== HSPA4L – Heat shock protein family A (Hsp70) member 4 like, Chlorocebus sabaeus ==

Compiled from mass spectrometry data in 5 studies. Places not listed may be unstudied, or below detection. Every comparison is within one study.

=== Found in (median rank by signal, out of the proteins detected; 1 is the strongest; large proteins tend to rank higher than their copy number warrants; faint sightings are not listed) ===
Vero E6 cells (Chlorocebus sabaeus with Severe acute respiratory syndrome coronavirus 2)  rank 1000 of 4300 (4 studies, 840 to 1500)
COS-7 cells  rank 1400 of 7900 (1 study)
Vero E6 cells  rank 1300 of 5100 (2 studies, 1200 to 1400)